**Probable ATP-dependent RNA helicase DDX43 (DDX43) in Homo sapiens [Q9NXZ2]**

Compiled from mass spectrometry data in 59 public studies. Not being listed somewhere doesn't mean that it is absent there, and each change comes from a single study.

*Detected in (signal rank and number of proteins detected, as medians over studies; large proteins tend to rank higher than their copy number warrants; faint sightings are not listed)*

* testis | no. 770 of 5700 (1 study)
* trophectoderm-like cells | no. 1900 of 8600 (1 study)
* SiHa cells | no. 950 of 1400 (1 study)
* MFM223 and MDA-MB-231 cells | no. 2400 of 6900 (1 study)
* EA.hy926 cells | no. 2700 of 7900 (2 studies, 1500 to 4000)
* UM-UC-3 cells | no. 2200 of 5200 (1 study)
* Calu-3 cells (Homo sapiens with Severe acute respiratory syndrome coronavirus 2) | no. 2800 of 7500 (2 studies, 1800 to 3800)
* Panc-1 cells | no. 2800 of 6600 (5 studies, 1400 to 4400)
* vertebra | no. 2700 of 5700 (1 study)
* OE33 cells | no. 2800 of 5500 (1 study)
* naive pluripotent stem cells | no. 2500 of 4300 (1 study)
* skull | no. 3000 of 5100 (1 study)
* HEK293T cells | no. 4300 of 9200 (2 studies, 3500 to 5000)
* sperm | no. 3700 of 6800 (2 studies, 3100 to 4200)
* PSN1 cells | no. 4200 of 8900 (1 study)
* SK-MEL-2 cells | no. 4100 of 8000 (1 study)
* DU145 cells | no. 3700 of 6000 (1 study)
* AsPC-1 cells | no. 3900 of 6700 (1 study)
* U2OS cells | no. 4100 of 7600 (5 studies, 3100 to 5000)
* JJN-3 cells | no. 4400 of 8400 (1 study)
* H441 cells | no. 4200 of 7700 (2 studies, 3800 to 4500)
* Huh7 cells | no. 3900 of 6300 (2 studies, 2700 to 5100)
* vertebra bone marrow | no. 3700 of 5400 (1 study)
* LP-1 cells | no. 4500 of 8100 (1 study)
* MCF7 cells | no. 4400 of 7600 (7 studies, 1400 to 5900)
* prostate cancer cells | no. 5800 of 9600 (1 study)
* placenta barrier model | no. 5000 of 7200 (1 study)
* cultured cancer cells | no. 5500 of 8300 (1 study)
* BLM cells | no. 5300 of 7700 (1 study)
* LNCaP cells | no. 5800 of 8800 (1 study)
* lymphoma cell lines | no. 6300 of 9100 (1 study)

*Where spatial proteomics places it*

* nucleus | U2OS cells
* ribosome | U2OS cells

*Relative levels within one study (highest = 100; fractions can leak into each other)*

* MCF7 cells 100, LCC2 cells 88, HCC70 cells 23, BT-549 cells 23, down to HCC1187 cells 17
* MCF7 cells 100, CAL-51 cells 20, BT-20 cells 16, HCC1143 cells 14, down to SUM149PT cells 10
* HCC2157 cells 100, HCC1599 cells 93, BT-549 cells 32, HCC1937 cells 29, down to SUM185PE cells 24
* MN-60 cells 100, MHH-CALL-4 cells 86, CCRF-SB cells 47, COG-LL-332h cells 17, down to P30-OHKUBO cells 7
* PLC/PRF/5 cells 100, SNU-182 cells 20, PH5CH hepatocytes 20, Hep3B cells 12, down to SNU-387 cells 3
* PANC-1 cells 100, AsPC-1 cells 40, MIA PaCa-2 cells 4, Panc 10.05 cells 4, down to SW1990 cells 3
* PLC/PRF/5 cells 100, SNU-182 cells 20, PH5CH cells 20, PH5CH-LTm cells 12, down to SNU-387 cells 3

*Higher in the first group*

* doxycycline-induced EWSR1-FLI1 knockdown vs untreated, in human CHLA-10 Ewing sarcoma cells with doxycycline-inducible EWSR1-FLI1 shRNA: 1.9-fold (n=3)
* ML792 (400 nM, 48 h) vs DMSO vehicle, in human ChiPS4 induced pluripotent stem cells: 3-fold (n=4)
* P3H1 siRNA vs control siRNA, in human PANC-1 pancreatic cancer cells: 2.2-fold (n=3)
* 500 nM decitabine vs untreated, in human SKOV3-IP1 ovarian cancer cells: quantified only in decitabine (n=3)
* 32 °C vs 37 °C in non-silencing control cells, in human U-2 OS osteosarcoma cells: 4.1-fold (n=4)
* 32 °C vs 37 °C in CPSF6 knockdown cells, in human U-2 OS osteosarcoma cells: 5.6-fold (n=4)

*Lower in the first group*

* embryoid body differentiation vs undifferentiated stem cells, in embryoid bodies differentiated from human HS980 embryonic stem cells vs human HS980 embryonic stem cells: 1.5-fold (n=3)
* TGFB1 (10 ng/mL, 48 h) vs untreated, in human HCCLM3 hepatocellular carcinoma cells: 2.1-fold (n=3)
* iPSC 201B7 vs parental dermal fibroblasts, in human induced pluripotent stem cells 201B7 vs human dermal fibroblasts HDF1388 in culture: quantified only in Fibroblasts (n=3)
* radioresistant OE33R vs parental radiosensitive OE33P, in human OE33 oesophageal adenocarcinoma cells: 1.6-fold (n=4)
* hypoxia vs normoxia, both at pH 6.4, in human SW1222 colorectal cancer cells: 1.7-fold (n=3)
* acidic pH 6.4 vs pH 7.4, both in hypoxia, in human SW1222 colorectal cancer cells: 1.6-fold (n=3)
* 2% DMSO vs N2B27 medium without DMSO, in human naive pluripotent stem cells differentiated in 2D culture toward trophectoderm: 2.3-fold
* CPSF6 knockdown vs non-silencing control, both at 37 °C, in human U-2 OS osteosarcoma cells: 1.8-fold (n=4)
* 39 °C vs 37 °C in non-silencing control cells, in human U-2 OS osteosarcoma cells: 2-fold (n=4)

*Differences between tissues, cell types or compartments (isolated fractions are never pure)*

* HepG2 cells vs PH5CH hepatocytes, in Homo sapiens: 4.1-fold lower (n=3)
* HLE cells vs PH5CH hepatocytes, in Homo sapiens: quantified only in PH5CH (n=3)

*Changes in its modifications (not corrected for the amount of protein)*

* S158 phosphorylation (Q9NXZ2): vvDD-IL2 vaccinia virus infection vs mock, in human PANC-1 pancreatic carcinoma cells: 3.9-fold higher (n=4)